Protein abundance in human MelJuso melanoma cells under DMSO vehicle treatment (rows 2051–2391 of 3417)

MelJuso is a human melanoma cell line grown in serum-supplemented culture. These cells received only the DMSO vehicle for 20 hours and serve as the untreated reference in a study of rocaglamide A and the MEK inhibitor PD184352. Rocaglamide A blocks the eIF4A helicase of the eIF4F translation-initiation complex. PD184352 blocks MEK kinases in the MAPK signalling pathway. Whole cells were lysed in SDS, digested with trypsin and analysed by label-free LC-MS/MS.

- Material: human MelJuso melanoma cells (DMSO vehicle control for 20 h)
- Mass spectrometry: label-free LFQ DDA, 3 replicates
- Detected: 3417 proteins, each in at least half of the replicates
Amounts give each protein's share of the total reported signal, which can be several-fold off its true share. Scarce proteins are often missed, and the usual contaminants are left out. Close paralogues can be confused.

{"rank": 2051, "symbol": "EMSY", "share (ppm)": 30}
{"rank": 2052, "symbol": "RBM17", "share (ppm)": 30}
{"rank": 2053, "symbol": "SEC62", "share (ppm)": 30}
{"rank": 2054, "symbol": "ASH2L", "share (ppm)": 30}
{"rank": 2055, "symbol": "YIF1B", "share (ppm)": 30}
{"rank": 2056, "symbol": "TERF2IP", "share (ppm)": 30}
{"rank": 2057, "symbol": "MRPS5", "share (ppm)": 30}
{"rank": 2058, "symbol": "PTGFRN", "share (ppm)": 30}
{"rank": 2059, "symbol": "TACO1", "share (ppm)": 30}
{"rank": 2060, "symbol": "XAB2", "share (ppm)": 30}
{"rank": 2061, "symbol": "CFL2", "share (ppm)": 30}
{"rank": 2062, "symbol": "MRPS6", "share (ppm)": 30}
{"rank": 2063, "symbol": "SYAP1", "share (ppm)": 30}
{"rank": 2064, "symbol": "HACL1", "share (ppm)": 30}
{"rank": 2065, "symbol": "SEC24A", "share (ppm)": 29}
{"rank": 2066, "symbol": "GTF2F1", "share (ppm)": 29}
{"rank": 2067, "symbol": "PNPO", "share (ppm)": 29}
{"rank": 2068, "symbol": "LSM14A", "share (ppm)": 29}
{"rank": 2069, "symbol": "PDCD10", "share (ppm)": 29}
{"rank": 2070, "symbol": "PIGT", "share (ppm)": 29}
{"rank": 2071, "symbol": "ATG3", "share (ppm)": 29}
{"rank": 2072, "symbol": "RHOC", "share (ppm)": 29}
{"rank": 2073, "symbol": "DUSP12", "share (ppm)": 29}
{"rank": 2074, "symbol": "OGFOD1", "share (ppm)": 29}
{"rank": 2075, "symbol": "DDX31", "share (ppm)": 29}
{"rank": 2076, "symbol": "IQGAP2", "share (ppm)": 29}
{"rank": 2077, "symbol": "ELOVL1", "share (ppm)": 29}
{"rank": 2078, "symbol": "MRPS17", "share (ppm)": 29}
{"rank": 2079, "symbol": "SPARC", "share (ppm)": 29}
{"rank": 2080, "symbol": "RING1", "share (ppm)": 29}
{"rank": 2081, "symbol": "NAA25", "share (ppm)": 29}
{"rank": 2082, "symbol": "THG1L", "share (ppm)": 29}
{"rank": 2083, "symbol": "UCHL3", "share (ppm)": 29}
{"rank": 2084, "symbol": "CTCF", "share (ppm)": 29}
{"rank": 2085, "symbol": "GLB1", "share (ppm)": 28}
{"rank": 2086, "symbol": "NENF", "share (ppm)": 28}
{"rank": 2087, "symbol": "GNL1", "share (ppm)": 28}
{"rank": 2088, "symbol": "KPNA1", "share (ppm)": 28}
{"rank": 2089, "symbol": "HNRNPLL", "share (ppm)": 28}
{"rank": 2090, "symbol": "INTS1", "share (ppm)": 28}
{"rank": 2091, "symbol": "ABCD3", "share (ppm)": 28}
{"rank": 2092, "symbol": "ADPGK", "share (ppm)": 28}
{"rank": 2093, "symbol": "DTYMK", "share (ppm)": 28}
{"rank": 2094, "symbol": "TATDN1", "share (ppm)": 28}
{"rank": 2095, "symbol": "SPAG9", "share (ppm)": 28}
{"rank": 2096, "symbol": "MYH14", "share (ppm)": 28}
{"rank": 2097, "symbol": "NDUFA6", "share (ppm)": 28}
{"rank": 2098, "symbol": "ARFGAP1", "share (ppm)": 28}
{"rank": 2099, "symbol": "GHITM", "share (ppm)": 28}
{"rank": 2100, "symbol": "PUS7", "share (ppm)": 28}
{"rank": 2101, "symbol": "SNX27", "share (ppm)": 28}
{"rank": 2102, "symbol": "MRPL20", "share (ppm)": 28}
{"rank": 2103, "symbol": "UFC1", "share (ppm)": 28}
{"rank": 2104, "symbol": "BOD1L1", "share (ppm)": 28}
{"rank": 2105, "symbol": "KIF23", "share (ppm)": 28}
{"rank": 2106, "symbol": "CPSF2", "share (ppm)": 28}
{"rank": 2107, "symbol": "DNAJB6", "share (ppm)": 28}
{"rank": 2108, "symbol": "RAB5B", "share (ppm)": 28}
{"rank": 2109, "symbol": "GSTM3", "share (ppm)": 28}
{"rank": 2110, "symbol": "MOB1A/MOB1B", "share (ppm)": 28}
{"rank": 2111, "symbol": "GBF1", "share (ppm)": 28}
{"rank": 2112, "symbol": "ATXN2", "share (ppm)": 28}
{"rank": 2113, "symbol": "SSU72", "share (ppm)": 28}
{"rank": 2114, "symbol": "CTNNA2", "share (ppm)": 28}
{"rank": 2115, "symbol": "DDX20", "share (ppm)": 28}
{"rank": 2116, "symbol": "SDAD1", "share (ppm)": 28}
{"rank": 2117, "symbol": "MOV10", "share (ppm)": 27}
{"rank": 2118, "symbol": "GNE", "share (ppm)": 27}
{"rank": 2119, "symbol": "RPAP3", "share (ppm)": 27}
{"rank": 2120, "symbol": "NDUFC2/NDUFC2-KCTD14", "share (ppm)": 27}
{"rank": 2121, "symbol": "CD55", "share (ppm)": 27}
{"rank": 2122, "symbol": "PTMA", "share (ppm)": 27}
{"rank": 2123, "symbol": "S100A2", "share (ppm)": 27}
{"rank": 2124, "symbol": "CDK9", "share (ppm)": 27}
{"rank": 2125, "symbol": "PEX19", "share (ppm)": 27}
{"rank": 2126, "symbol": "MBD3", "share (ppm)": 27}
{"rank": 2127, "symbol": "PYCR1", "share (ppm)": 27}
{"rank": 2128, "symbol": "PIGS", "share (ppm)": 27}
{"rank": 2129, "symbol": "ADD3", "share (ppm)": 27}
{"rank": 2130, "symbol": "PSMB8", "share (ppm)": 27}
{"rank": 2131, "symbol": "PALS2", "share (ppm)": 27}
{"rank": 2132, "symbol": "ATOX1", "share (ppm)": 27}
{"rank": 2133, "symbol": "PPM1F", "share (ppm)": 27}
{"rank": 2134, "symbol": "LANCL2", "share (ppm)": 27}
{"rank": 2135, "symbol": "DPF2", "share (ppm)": 27}
{"rank": 2136, "symbol": "LARP4", "share (ppm)": 27}
{"rank": 2137, "symbol": "VKORC1", "share (ppm)": 27}
{"rank": 2138, "symbol": "LIG3", "share (ppm)": 27}
{"rank": 2139, "symbol": "NUP37", "share (ppm)": 27}
{"rank": 2140, "symbol": "LACTB2", "share (ppm)": 26}
{"rank": 2141, "symbol": "MAGT1", "share (ppm)": 26}
{"rank": 2142, "symbol": "NELFCD", "share (ppm)": 26}
{"rank": 2143, "symbol": "RTCA", "share (ppm)": 26}
{"rank": 2144, "symbol": "DOCK1", "share (ppm)": 26}
{"rank": 2145, "symbol": "AKAP9", "share (ppm)": 26}
{"rank": 2146, "symbol": "DHFR", "share (ppm)": 26}
{"rank": 2147, "symbol": "ATP6V1C1", "share (ppm)": 26}
{"rank": 2148, "symbol": "FDXR", "share (ppm)": 26}
{"rank": 2149, "symbol": "GLYR1", "share (ppm)": 26}
{"rank": 2150, "symbol": "YLPM1", "share (ppm)": 26}
{"rank": 2151, "symbol": "SNTB2", "share (ppm)": 26}
{"rank": 2152, "symbol": "NUBP2", "share (ppm)": 26}
{"rank": 2153, "symbol": "PSMF1", "share (ppm)": 26}
{"rank": 2154, "symbol": "GPKOW", "share (ppm)": 26}
{"rank": 2155, "symbol": "THUMPD1", "share (ppm)": 26}
{"rank": 2156, "symbol": "TP53I3", "share (ppm)": 26}
{"rank": 2157, "symbol": "MRPL41", "share (ppm)": 26}
{"rank": 2158, "symbol": "MTM1", "share (ppm)": 26}
{"rank": 2159, "symbol": "CPSF3", "share (ppm)": 26}
{"rank": 2160, "symbol": "GPAT3", "share (ppm)": 26}
{"rank": 2161, "symbol": "FERMT2", "share (ppm)": 26}
{"rank": 2162, "symbol": "LAMA5", "share (ppm)": 26}
{"rank": 2163, "symbol": "TPM1", "share (ppm)": 26}
{"rank": 2164, "symbol": "PSMG1", "share (ppm)": 25}
{"rank": 2165, "symbol": "ALG1", "share (ppm)": 25}
{"rank": 2166, "symbol": "SF3B5", "share (ppm)": 25}
{"rank": 2167, "symbol": "ITGA5", "share (ppm)": 25}
{"rank": 2168, "symbol": "PPP2R5D", "share (ppm)": 25}
{"rank": 2169, "symbol": "PEX14", "share (ppm)": 25}
{"rank": 2170, "symbol": "SMARCA2", "share (ppm)": 25}
{"rank": 2171, "symbol": "SIPA1", "share (ppm)": 25}
{"rank": 2172, "symbol": "AP2S1", "share (ppm)": 25}
{"rank": 2173, "symbol": "UTP6", "share (ppm)": 25}
{"rank": 2174, "symbol": "SAR1B", "share (ppm)": 25}
{"rank": 2175, "symbol": "JAGN1", "share (ppm)": 25}
{"rank": 2176, "symbol": "URB1", "share (ppm)": 25}
{"rank": 2177, "symbol": "QTRT1", "share (ppm)": 25}
{"rank": 2178, "symbol": "RSF1", "share (ppm)": 25}
{"rank": 2179, "symbol": "STRN", "share (ppm)": 25}
{"rank": 2180, "symbol": "SRP19", "share (ppm)": 25}
{"rank": 2181, "symbol": "IWS1", "share (ppm)": 25}
{"rank": 2182, "symbol": "THEM4", "share (ppm)": 25}
{"rank": 2183, "symbol": "GADD45GIP1", "share (ppm)": 25}
{"rank": 2184, "symbol": "K7EQG2", "share (ppm)": 25}
{"rank": 2185, "symbol": "SEC23A", "share (ppm)": 25}
{"rank": 2186, "symbol": "ZNRD2", "share (ppm)": 25}
{"rank": 2187, "symbol": "SCRIB", "share (ppm)": 25}
{"rank": 2188, "symbol": "CD2BP2", "share (ppm)": 25}
{"rank": 2189, "symbol": "EIF4A2", "share (ppm)": 25}
{"rank": 2190, "symbol": "POLR1A", "share (ppm)": 25}
{"rank": 2191, "symbol": "PIK3C3", "share (ppm)": 25}
{"rank": 2192, "symbol": "YTHDC1", "share (ppm)": 25}
{"rank": 2193, "symbol": "PBDC1", "share (ppm)": 25}
{"rank": 2194, "symbol": "RETSAT", "share (ppm)": 25}
{"rank": 2195, "symbol": "SLC12A2", "share (ppm)": 25}
{"rank": 2196, "symbol": "PNPLA6", "share (ppm)": 24}
{"rank": 2197, "symbol": "CYB5A", "share (ppm)": 24}
{"rank": 2198, "symbol": "C11orf98", "share (ppm)": 24}
{"rank": 2199, "symbol": "ERGIC1", "share (ppm)": 24}
{"rank": 2200, "symbol": "MRPS35", "share (ppm)": 24}
{"rank": 2201, "symbol": "RABGAP1", "share (ppm)": 24}
{"rank": 2202, "symbol": "PAF1", "share (ppm)": 24}
{"rank": 2203, "symbol": "SCAF8", "share (ppm)": 24}
{"rank": 2204, "symbol": "PRCP", "share (ppm)": 24}
{"rank": 2205, "symbol": "CDK5RAP3", "share (ppm)": 24}
{"rank": 2206, "symbol": "WASHC5", "share (ppm)": 24}
{"rank": 2207, "symbol": "STX12", "share (ppm)": 24}
{"rank": 2208, "symbol": "CRTAP", "share (ppm)": 24}
{"rank": 2209, "symbol": "TTI1", "share (ppm)": 24}
{"rank": 2210, "symbol": "KDM1A", "share (ppm)": 24}
{"rank": 2211, "symbol": "GRB2", "share (ppm)": 24}
{"rank": 2212, "symbol": "NUCB2", "share (ppm)": 24}
{"rank": 2213, "symbol": "OGT", "share (ppm)": 24}
{"rank": 2214, "symbol": "UFSP2", "share (ppm)": 24}
{"rank": 2215, "symbol": "RMDN3", "share (ppm)": 24}
{"rank": 2216, "symbol": "EEF1A2", "share (ppm)": 24}
{"rank": 2217, "symbol": "TP53RK", "share (ppm)": 24}
{"rank": 2218, "symbol": "GCSH", "share (ppm)": 24}
{"rank": 2219, "symbol": "PBK", "share (ppm)": 24}
{"rank": 2220, "symbol": "DNAAF5", "share (ppm)": 24}
{"rank": 2221, "symbol": "MARCKS", "share (ppm)": 24}
{"rank": 2222, "symbol": "CRKL", "share (ppm)": 24}
{"rank": 2223, "symbol": "TRMT1L", "share (ppm)": 24}
{"rank": 2224, "symbol": "ZMYND8", "share (ppm)": 24}
{"rank": 2225, "symbol": "STXBP3", "share (ppm)": 24}
{"rank": 2226, "symbol": "MRPL48", "share (ppm)": 24}
{"rank": 2227, "symbol": "NUP54", "share (ppm)": 24}
{"rank": 2228, "symbol": "WDR46", "share (ppm)": 23}
{"rank": 2229, "symbol": "TMEM70", "share (ppm)": 23}
{"rank": 2230, "symbol": "ISOC1", "share (ppm)": 23}
{"rank": 2231, "symbol": "CYB5R1", "share (ppm)": 23}
{"rank": 2232, "symbol": "ZFP91", "share (ppm)": 23}
{"rank": 2233, "symbol": "NRBP1", "share (ppm)": 23}
{"rank": 2234, "symbol": "DNAJC13", "share (ppm)": 23}
{"rank": 2235, "symbol": "CCDC86", "share (ppm)": 23}
{"rank": 2236, "symbol": "ANKFY1", "share (ppm)": 23}
{"rank": 2237, "symbol": "MRPL58", "share (ppm)": 23}
{"rank": 2238, "symbol": "ADPRS", "share (ppm)": 23}
{"rank": 2239, "symbol": "MAP2K3", "share (ppm)": 23}
{"rank": 2240, "symbol": "PEPD", "share (ppm)": 23}
{"rank": 2241, "symbol": "NFKB2", "share (ppm)": 23}
{"rank": 2242, "symbol": "RAB11FIP1", "share (ppm)": 23}
{"rank": 2243, "symbol": "PMVK", "share (ppm)": 23}
{"rank": 2244, "symbol": "C8orf33", "share (ppm)": 23}
{"rank": 2245, "symbol": "PIP4K2C", "share (ppm)": 23}
{"rank": 2246, "symbol": "TBC1D5", "share (ppm)": 23}
{"rank": 2247, "symbol": "PUS1", "share (ppm)": 23}
{"rank": 2248, "symbol": "DSG2", "share (ppm)": 23}
{"rank": 2249, "symbol": "TBCD", "share (ppm)": 23}
{"rank": 2250, "symbol": "NDUFB5", "share (ppm)": 23}
{"rank": 2251, "symbol": "COPS7A", "share (ppm)": 23}
{"rank": 2252, "symbol": "RAD21", "share (ppm)": 23}
{"rank": 2253, "symbol": "POLR2C", "share (ppm)": 23}
{"rank": 2254, "symbol": "PACSIN2", "share (ppm)": 23}
{"rank": 2255, "symbol": "SREK1", "share (ppm)": 23}
{"rank": 2256, "symbol": "TOR1A", "share (ppm)": 23}
{"rank": 2257, "symbol": "VIRMA", "share (ppm)": 23}
{"rank": 2258, "symbol": "GNPNAT1", "share (ppm)": 23}
{"rank": 2259, "symbol": "STK10", "share (ppm)": 23}
{"rank": 2260, "symbol": "OTUD6B", "share (ppm)": 23}
{"rank": 2261, "symbol": "RIF1", "share (ppm)": 22}
{"rank": 2262, "symbol": "DERA", "share (ppm)": 22}
{"rank": 2263, "symbol": "ABRAXAS2", "share (ppm)": 22}
{"rank": 2264, "symbol": "NT5C", "share (ppm)": 22}
{"rank": 2265, "symbol": "MFAP1", "share (ppm)": 22}
{"rank": 2266, "symbol": "EDC3", "share (ppm)": 22}
{"rank": 2267, "symbol": "ADI1", "share (ppm)": 22}
{"rank": 2268, "symbol": "PEF1", "share (ppm)": 22}
{"rank": 2269, "symbol": "DFFA", "share (ppm)": 22}
{"rank": 2270, "symbol": "MAD2L1", "share (ppm)": 22}
{"rank": 2271, "symbol": "EPS8L2", "share (ppm)": 22}
{"rank": 2272, "symbol": "DNAJC5", "share (ppm)": 22}
{"rank": 2273, "symbol": "PRPF38B", "share (ppm)": 22}
{"rank": 2274, "symbol": "USP34", "share (ppm)": 22}
{"rank": 2275, "symbol": "UQCR10", "share (ppm)": 22}
{"rank": 2276, "symbol": "MACROD1", "share (ppm)": 22}
{"rank": 2277, "symbol": "ZNF598", "share (ppm)": 22}
{"rank": 2278, "symbol": "CDKN2AIP", "share (ppm)": 22}
{"rank": 2279, "symbol": "MCMBP", "share (ppm)": 22}
{"rank": 2280, "symbol": "MRPL54", "share (ppm)": 22}
{"rank": 2281, "symbol": "NUP58", "share (ppm)": 22}
{"rank": 2282, "symbol": "WNK1", "share (ppm)": 22}
{"rank": 2283, "symbol": "FAM98A", "share (ppm)": 22}
{"rank": 2284, "symbol": "LZTFL1", "share (ppm)": 22}
{"rank": 2285, "symbol": "CTSA", "share (ppm)": 22}
{"rank": 2286, "symbol": "IFITM3/IFITM1/IFITM2", "share (ppm)": 22}
{"rank": 2287, "symbol": "RNF40", "share (ppm)": 22}
{"rank": 2288, "symbol": "ALDH1L1", "share (ppm)": 22}
{"rank": 2289, "symbol": "LPXN", "share (ppm)": 21}
{"rank": 2290, "symbol": "PARD6G", "share (ppm)": 21}
{"rank": 2291, "symbol": "NDUFB6", "share (ppm)": 21}
{"rank": 2292, "symbol": "PPWD1", "share (ppm)": 21}
{"rank": 2293, "symbol": "DCTN3", "share (ppm)": 21}
{"rank": 2294, "symbol": "DCAF13", "share (ppm)": 21}
{"rank": 2295, "symbol": "ZNF800", "share (ppm)": 21}
{"rank": 2296, "symbol": "STAG1", "share (ppm)": 21}
{"rank": 2297, "symbol": "GNG5", "share (ppm)": 21}
{"rank": 2298, "symbol": "THUMPD3", "share (ppm)": 21}
{"rank": 2299, "symbol": "GTF3C4", "share (ppm)": 21}
{"rank": 2300, "symbol": "GTF2F2", "share (ppm)": 21}
{"rank": 2301, "symbol": "RPRD2", "share (ppm)": 21}
{"rank": 2302, "symbol": "DPP9", "share (ppm)": 21}
{"rank": 2303, "symbol": "JADE1", "share (ppm)": 21}
{"rank": 2304, "symbol": "TMEM126A", "share (ppm)": 21}
{"rank": 2305, "symbol": "TTI2", "share (ppm)": 21}
{"rank": 2306, "symbol": "LARP7", "share (ppm)": 21}
{"rank": 2307, "symbol": "PPIL4", "share (ppm)": 21}
{"rank": 2308, "symbol": "STK3", "share (ppm)": 21}
{"rank": 2309, "symbol": "OSBPL8", "share (ppm)": 21}
{"rank": 2310, "symbol": "TUBGCP2", "share (ppm)": 21}
{"rank": 2311, "symbol": "IL13RA2", "share (ppm)": 21}
{"rank": 2312, "symbol": "POGLUT3", "share (ppm)": 21}
{"rank": 2313, "symbol": "NDUFB7", "share (ppm)": 21}
{"rank": 2314, "symbol": "ECI2", "share (ppm)": 21}
{"rank": 2315, "symbol": "NDUFA3", "share (ppm)": 21}
{"rank": 2316, "symbol": "DOCK7", "share (ppm)": 21}
{"rank": 2317, "symbol": "MCFD2", "share (ppm)": 21}
{"rank": 2318, "symbol": "LIN7C", "share (ppm)": 21}
{"rank": 2319, "symbol": "IMP4", "share (ppm)": 21}
{"rank": 2320, "symbol": "TMEM167A", "share (ppm)": 20}
{"rank": 2321, "symbol": "SLC7A1", "share (ppm)": 20}
{"rank": 2322, "symbol": "NELFA", "share (ppm)": 20}
{"rank": 2323, "symbol": "SCAMP2", "share (ppm)": 20}
{"rank": 2324, "symbol": "FHOD1", "share (ppm)": 20}
{"rank": 2325, "symbol": "KIF11", "share (ppm)": 20}
{"rank": 2326, "symbol": "LYPLAL1", "share (ppm)": 20}
{"rank": 2327, "symbol": "CIP2A", "share (ppm)": 20}
{"rank": 2328, "symbol": "DAG1", "share (ppm)": 20}
{"rank": 2329, "symbol": "HSBP1", "share (ppm)": 20}
{"rank": 2330, "symbol": "AP2A2", "share (ppm)": 20}
{"rank": 2331, "symbol": "GIGYF2", "share (ppm)": 20}
{"rank": 2332, "symbol": "NHERF1", "share (ppm)": 20}
{"rank": 2333, "symbol": "AP3M1", "share (ppm)": 20}
{"rank": 2334, "symbol": "LEO1", "share (ppm)": 20}
{"rank": 2335, "symbol": "PTDSS1", "share (ppm)": 20}
{"rank": 2336, "symbol": "MRPL10", "share (ppm)": 20}
{"rank": 2337, "symbol": "MIA3", "share (ppm)": 20}
{"rank": 2338, "symbol": "CAV2", "share (ppm)": 20}
{"rank": 2339, "symbol": "HMGN5", "share (ppm)": 20}
{"rank": 2340, "symbol": "ZNF384", "share (ppm)": 20}
{"rank": 2341, "symbol": "ABR", "share (ppm)": 20}
{"rank": 2342, "symbol": "NRP1", "share (ppm)": 20}
{"rank": 2343, "symbol": "SNX12", "share (ppm)": 20}
{"rank": 2344, "symbol": "COIL", "share (ppm)": 20}
{"rank": 2345, "symbol": "GCLM", "share (ppm)": 20}
{"rank": 2346, "symbol": "IGBP1", "share (ppm)": 20}
{"rank": 2347, "symbol": "NUP188", "share (ppm)": 20}
{"rank": 2348, "symbol": "RPL22L1", "share (ppm)": 20}
{"rank": 2349, "symbol": "THOC6", "share (ppm)": 20}
{"rank": 2350, "symbol": "SNTB1", "share (ppm)": 20}
{"rank": 2351, "symbol": "MORF4L1", "share (ppm)": 20}
{"rank": 2352, "symbol": "ELOA", "share (ppm)": 20}
{"rank": 2353, "symbol": "SMN1", "share (ppm)": 20}
{"rank": 2354, "symbol": "CDH13", "share (ppm)": 20}
{"rank": 2355, "symbol": "SEPTIN8", "share (ppm)": 20}
{"rank": 2356, "symbol": "ARFGAP2", "share (ppm)": 20}
{"rank": 2357, "symbol": "PCID2", "share (ppm)": 20}
{"rank": 2358, "symbol": "MTA1", "share (ppm)": 20}
{"rank": 2359, "symbol": "FKBP11", "share (ppm)": 20}
{"rank": 2360, "symbol": "GABARAP/GABARAPL1", "share (ppm)": 20}
{"rank": 2361, "symbol": "MRPS18A", "share (ppm)": 20}
{"rank": 2362, "symbol": "DCTD", "share (ppm)": 20}
{"rank": 2363, "symbol": "MEMO1", "share (ppm)": 20}
{"rank": 2364, "symbol": "LRP1", "share (ppm)": 20}
{"rank": 2365, "symbol": "PAK1IP1", "share (ppm)": 20}
{"rank": 2366, "symbol": "HLA-H", "share (ppm)": 20}
{"rank": 2367, "symbol": "SPTLC1", "share (ppm)": 20}
{"rank": 2368, "symbol": "PPP4R2", "share (ppm)": 20}
{"rank": 2369, "symbol": "PON2", "share (ppm)": 20}
{"rank": 2370, "symbol": "MT-ND5", "share (ppm)": 20}
{"rank": 2371, "symbol": "TOMM6", "share (ppm)": 19}
{"rank": 2372, "symbol": "CFAP20", "share (ppm)": 19}
{"rank": 2373, "symbol": "NDUFA7", "share (ppm)": 19}
{"rank": 2374, "symbol": "HYPK", "share (ppm)": 19}
{"rank": 2375, "symbol": "PPP6R3", "share (ppm)": 19}
{"rank": 2376, "symbol": "GOLPH3", "share (ppm)": 19}
{"rank": 2377, "symbol": "SPART", "share (ppm)": 19}
{"rank": 2378, "symbol": "DCBLD2", "share (ppm)": 19}
{"rank": 2379, "symbol": "OAS3", "share (ppm)": 19}
{"rank": 2380, "symbol": "DDX49", "share (ppm)": 19}
{"rank": 2381, "symbol": "CDIPT", "share (ppm)": 19}
{"rank": 2382, "symbol": "PAWR", "share (ppm)": 19}
{"rank": 2383, "symbol": "OXA1L", "share (ppm)": 19}
{"rank": 2384, "symbol": "ATP6AP1", "share (ppm)": 19}
{"rank": 2385, "symbol": "BROX", "share (ppm)": 19}
{"rank": 2386, "symbol": "SPR", "share (ppm)": 19}
{"rank": 2387, "symbol": "CCDC137", "share (ppm)": 19}
{"rank": 2388, "symbol": "POLD2", "share (ppm)": 19}
{"rank": 2389, "symbol": "ENY2", "share (ppm)": 19}
{"rank": 2390, "symbol": "GOLIM4", "share (ppm)": 19}
{"rank": 2391, "symbol": "RUSF1", "share (ppm)": 19}